**Proteins of young broccoli (Brassica oleracea var. italica) seedlings**

Whole broccoli seedlings were analysed by label-free shotgun proteomics. The study pre-treated seedlings with a biostimulant and exposed them to salt stress, but here all treatment combinations are pooled to show the general protein make-up of the seedling.

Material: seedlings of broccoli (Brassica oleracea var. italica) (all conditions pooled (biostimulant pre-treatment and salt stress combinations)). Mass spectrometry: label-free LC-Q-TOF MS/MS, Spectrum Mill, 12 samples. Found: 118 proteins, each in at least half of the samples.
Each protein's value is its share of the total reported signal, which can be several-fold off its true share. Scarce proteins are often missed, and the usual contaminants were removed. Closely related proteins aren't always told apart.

1. Bifunctional inhibitor/plant lipid transfer protein/seed storage helical domain-containing protein (A0A0D3A6U5) [20%]
2. Bifunctional inhibitor/plant lipid transfer protein/seed storage helical domain-containing protein (BOLC1T02261H) [19%]
3. Bifunctional inhibitor/plant lipid transfer protein/seed storage helical domain-containing protein (A0A0D3A7L0) [19%]
4. Bifunctional inhibitor/plant lipid transfer protein/seed storage helical domain-containing protein (A0A0D3B1R9) [6.5%]
5. Bifunctional inhibitor/plant lipid transfer protein/seed storage helical domain-containing protein (A0A0D3A6U8) [5.6%]
6. Bifunctional inhibitor/plant lipid transfer protein/seed storage helical domain-containing protein (BOLC1T02266H) [5.6%]
7. Bifunctional inhibitor/plant lipid transfer protein/seed storage helical domain-containing protein (BOLC1T02262H) [3.9%]
8. 11S globulin (BOLC7T43205H) [2.6%]
9. 11S globulin (A0A0D3C7E9) [1.6%]
10. Ribulose bisphosphate carboxylase large chain (rbcL) [1.4%]
11. 11S globulin (A0A0D3A3R7) [1.2%]
12. NADPH-protochlorophyllide oxidoreductase (BOLC1T02306H) [1.2%]
13. NADPH-protochlorophyllide oxidoreductase (A0A0D3DGE4) [1.1%]
14. Oleosin (A0A0D3C071) [0.82%]
15. Elongation factor 1-alpha (A0A0D3C8E5) [0.74%]
16. Uncharacterized protein (BOLC9T55136H) [0.7%]
17. Oleosin (A0A0D3AW96) [0.62%]
18. Oleosin (A0A0D3E0H9) [0.53%]
19. Glyceraldehyde-3-phosphate dehydrogenase (A0A0D3C9T6) [0.52%]
20. Ribulose bisphosphate carboxylase small subunit (rbcS) [0.42%]
21. Oleosin (A0A0D3CT24) [0.4%, seen in 11 of 12]
22. Ubiquitin-like domain-containing protein (A0A0D3ACM7) [0.38%]
23. Oleosin (A0A0D3DMT4) [0.3%]
24. Non-specific lipid-transfer protein (BOLC4T28176H) [0.24%]
25. Uncharacterized protein (A0A0D3B7Y7) [0.22%]
26. Oleosin (A0A0D3DG02) [0.21%]
27. Superoxide dismutase (A0A0D3C8L3) [0.21%]
28. Fructose-bisphosphate aldolase (A0A0D3BYD7) [0.18%]
29. 5-methyltetrahydropteroyltriglutamate--homocysteine S-methyltransferase (A0A0D3EEL1) [0.18%]
30. Adenosylhomocysteinase (A0A0D3DKC2) [0.16%]
31. O-fucosyltransferase family protein (A0A0D2ZQ29) [0.16%, seen in 11 of 12]
32. Adenosylhomocysteinase (A0A0D3BYU9) [0.16%]
33. Malate dehydrogenase (A0A0D3C7I8) [0.15%]
34. Non-specific lipid-transfer protein (A0A0D3BQU5) [0.13%]
35. 60S ribosomal protein L13 (A0A0D3A9C9) [0.13%]
36. Tubulin/FtsZ 2-layer sandwich domain-containing protein (A0A0D2ZXE2) [0.12%]
37. Oleosin (A0A0D3B993) [0.12%]
38. Knottin scorpion toxin-like domain-containing protein (A0A0D3C627) [0.11%]
39. 14-3-3 domain-containing protein (A0A0D2ZTX3) [0.11%]
40. Bifunctional inhibitor/plant lipid transfer protein/seed storage helical domain-containing protein (BOLC8T48701H) [0.11%]
41. Actin 7 (A0A0D3AIC2) [0.091%]
42. MATH domain-containing protein (A0A0D3DCN0) [0.09%]
43. thioglucosidase (BOLC6T36463H) [0.086%]
44. glutathione transferase (A0A0D3B4A5) [0.083%]
45. Histone H2B (A0A0D3AKU9) [0.081%]
46. Isocitrate lyase (A0A0D3CHG8) [0.076%]
47. TF-B3 domain-containing protein (A0A0D3C1U7) [0.064%, seen in 10 of 12]
48. 40S ribosomal protein S14 (A0A0D3BAR1) [0.061%]
49. ATP synthase subunit alpha (atp1) [0.058%]
50. RAP domain-containing protein (A0A0D3B4H0) [0.058%, seen in 11 of 12]
51. ADP-ribosyl cyclase/cyclic ADP-ribose hydrolase (A0A0D3D955) [0.057%, seen in 7 of 12]
52. Uncharacterized protein (A0A0D3A9U9) [0.056%]
53. Histone H3 (A0A0D3A131) [0.053%, seen in 11 of 12]
54. SHSP domain-containing protein (A0A0D3B2K0) [0.05%]
55. glutathione transferase (A0A0D3B8T2) [0.047%]
56. ADP/ATP translocase (A0A0D3AIV0) [0.044%]
57. Phosphoglycerate kinase (A0A0D3ARR0) [0.043%]
58. Uncharacterized protein (A0A0D3CQU7) [0.043%]
59. Putative lactoylglutathione lyase (Q39366) [0.042%]
60. SHSP domain-containing protein (A0A0D3EG21) [0.042%]
61. Cupin type-1 domain-containing protein (A0A0D3BJZ1) [0.038%, seen in 10 of 12]
62. Bifunctional inhibitor/plant lipid transfer protein/seed storage helical domain-containing protein (A0A0D3DGC9) [0.037%, seen in 7 of 12]
63. Bet v I/Major latex protein domain-containing protein (A0A0D3A5P5) [0.035%, seen in 11 of 12]
64. Uncharacterized protein (A0A0D3AFH4) [0.035%]
65. Lactoylglutathione lyase (A0A0D3DP74) [0.035%]
66. Terpene cyclase/mutase family member (A0A0D3CAT8) [0.033%, seen in 10 of 12]
67. Glutamine synthetase (A0A0D3CJ64) [0.033%]
68. RuBisCO large subunit-binding protein subunit beta, chloroplastic (BOLC3T21587H) [0.032%, seen in 11 of 12]
69. 60S ribosomal protein L12 (A0A0D2ZTX7) [0.032%]
70. Malate synthase (A0A0D3AHP3) [0.031%, seen in 11 of 12]
71. Peptidyl-prolyl cis-trans isomerase (A0A0D3A1W3) [0.03%, seen in 8 of 12]
72. Glyceraldehyde-3-phosphate dehydrogenase (A0A0D3ARQ8) [0.03%, seen in 11 of 12]
73. Triosephosphate isomerase, cytosolic (A0A0D3BXR0) [0.03%, seen in 11 of 12]
74. TIR domain-containing protein (A0A0D3CX14) [0.029%, seen in 8 of 12]
75. FAD-binding domain-containing protein (A0A0D3C4D6) [0.028%, seen in 10 of 12]
76. H(+)-exporting diphosphatase (A0A0D3CAK1) [0.028%, seen in 10 of 12]
77. 40S ribosomal protein S19 (BoB064L23.4) [0.027%, seen in 10 of 12]
78. 10 kDa chaperonin (A0A0D3CAC5) [0.027%, seen in 11 of 12]
79. Condensin complex subunit 1 C-terminal domain-containing protein (A0A0D2ZTD8) [0.026%, seen in 8 of 12]
80. thioglucosidase (A0A0D3AXE6) [0.026%, seen in 10 of 12]
81. catalase (A0A0D3CBU1) [0.026%, seen in 9 of 12]
82. CN hydrolase domain-containing protein (A0A0D3AJG2) [0.024%]
83. DUF1771 domain-containing protein (A0A0D3CS00) [0.024%, seen in 7 of 12]
84. 60S acidic ribosomal protein P0 (A0A0D3AEY7) [0.022%, seen in 10 of 12]
85. 60S ribosomal protein L7 (A0A0D3BPP8) [0.02%, seen in 11 of 12]
86. RuBisCO large subunit-binding protein subunit alpha, chloroplastic (A0A0D3B7B3) [0.019%, seen in 8 of 12]
87. HECT-type E3 ubiquitin transferase (A0A0D3BJ86) [0.019%, seen in 8 of 12]
88. Bet v I/Major latex protein domain-containing protein (A0A0D3APR4) [0.019%, seen in 11 of 12]
89. 20 kDa chaperonin, chloroplastic (A0A0D3AK84) [0.018%, seen in 10 of 12]
90. BTB domain-containing protein (A0A0D3CU31) [0.018%, seen in 8 of 12]
91. Tubulin/FtsZ 2-layer sandwich domain-containing protein (A0A0D3A8X3) [0.017%]
92. Large ribosomal subunit protein eL14 domain-containing protein (A0A0D3A6U1) [0.016%, seen in 9 of 12]
93. 30S ribosomal protein S8, chloroplastic (A0A0D3BHF9) [0.016%, seen in 11 of 12]
94. S-adenosylmethionine synthase (A0A0D3B5A9) [0.015%, seen in 11 of 12]
95. PORR domain-containing protein (BOLC4T28207H) [0.015%, seen in 8 of 12]
96. Peptidyl-prolyl cis-trans isomerase (A0A0D3BJ97) [0.014%, seen in 10 of 12]
97. Large ribosomal subunit protein uL23 N-terminal domain-containing protein (A0A0D3BQK7) [0.014%, seen in 8 of 12]
98. Uncharacterized protein (A0A0D3BE26) [0.013%, seen in 7 of 12]
99. MATH domain-containing protein (A0A0D3AKL3) [0.013%, seen in 10 of 12]
100. ATP synthase subunit beta (A0A0D3AI86) [0.012%, seen in 9 of 12]
101. 40S ribosomal protein S18 (A0A0D3B7X1) [0.012%, seen in 7 of 12]
102. L-ascorbate peroxidase (A0A0D3C8E0) [0.01%, seen in 7 of 12]
103. 11S globulin (A0A0D3DZ40) [0.01%, seen in 7 of 12]
104. RING-type domain-containing protein (A0A0D3DZU0) [0.0099%, seen in 7 of 12]
105. RRM domain-containing protein (A0A0D3A0W9) [0.0099%, seen in 8 of 12]
106. 40S ribosomal protein S23 (A0A0D3BAC7) [0.009%, seen in 7 of 12]
107. Jacalin-type lectin domain-containing protein (A0A0D3CRG3) [0.009%, seen in 9 of 12]
108. Uncharacterized protein (A0A0D3D534) [0.0082%, seen in 6 of 12]
109. Small ribosomal subunit protein uS17 N-terminal domain-containing protein (A0A0D3A9C6) [0.0069%, seen in 7 of 12]
110. Uncharacterized protein (A0A0D3APE5) [0.006%, seen in 9 of 12]
111. Superoxide dismutase (A0A0D3DTM5) [0.0058%, seen in 8 of 12]
112. alanine--tRNA ligase (A0A0D3CFY9) [0.0057%, seen in 7 of 12]
113. phosphoenolpyruvate carboxykinase (ATP) (A0A0D3A156) [0.0046%, seen in 6 of 12]
114. 60S ribosomal protein L23 (A0A0D3AFN0) [0.0033%, seen in 6 of 12]
115. Uncharacterized protein (A0A0D3CKC1) [0.0032%, seen in 6 of 12]
116. Small ribosomal subunit protein eS1 (A0A0D3AFK9) [0.0032%, seen in 6 of 12]
117. Subtilisin-like protease (A0A0D3CKD7) [0.003%, seen in 7 of 12]
118. 40S ribosomal protein S6 (A0A0D3A2T1) [0.0024%, seen in 6 of 12]

Seed reserve proteins lead the list: 2S albumin-type storage proteins (annotated as bifunctional inhibitor/lipid transfer/seed storage domain proteins), 11S globulins (cruciferins) and several oleosins from oil bodies, all remnants of the seed carried into the young plant. Isocitrate lyase of the glyoxylate cycle, which converts stored oil into sugar, and NADPH-protochlorophyllide oxidoreductase, which catalyses a light-dependent step of chlorophyll synthesis as seedlings green, also fit an early post-germination stage, alongside photosynthetic Rubisco. Values are shares of the total protein signal, not absolute amounts. Because treatments are pooled, the ranking reflects an average across control, biostimulant and salt conditions.